Large ribosomal subunit protein uL23m (mRpL23) in Drosophila melanogaster

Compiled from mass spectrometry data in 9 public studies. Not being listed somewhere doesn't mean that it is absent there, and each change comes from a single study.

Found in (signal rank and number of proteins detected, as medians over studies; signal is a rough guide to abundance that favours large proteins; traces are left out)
flight muscle	#1100 of 2200 (1 study)
S2 cells (Drosophila melanogaster with Cricket paralysis virus)	#890 of 1400 (1 study)
testis	#3100 of 5700 (1 study)
prepupa	#4300 of 6900 (1 study)

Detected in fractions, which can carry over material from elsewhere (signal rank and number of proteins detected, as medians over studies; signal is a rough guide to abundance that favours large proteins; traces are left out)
L2-4 cells, final pellet	#810 of 3300 (1 study)
L2-4 cells, membranes	#1100 of 3900 (1 study)

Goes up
whole third instar Drosophila melanogaster larvae; heterozygous atg2 mutation vs mtDNA mutator alone: 1.6-fold (n=4)

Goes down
indirect flight muscles of adult Drosophila melanogaster; salm knockdown vs wild type: 1.8-fold (n=2)
whole third instar Drosophila melanogaster larvae; POLγ exonuclease-deficient mtDNA mutator vs tamas wild-type control: 1.7-fold (n=4)

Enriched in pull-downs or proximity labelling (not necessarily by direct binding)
anti-GFP pull-downs from ovaries of transgenic Drosophila melanogaster flies; Vasa-GFP pull-down vs GFP alone: quantified only in Vasa (n=3)
oligo-dT polyA+ RNA pull-downs from Drosophila S2 cells; UV crosslinked vs non-crosslinked: 11-fold (n=3)
oligo-dT polyA+ RNA pull-downs from Drosophila S2 cells; formaldehyde crosslinked vs non-crosslinked: 5.7-fold (n=3)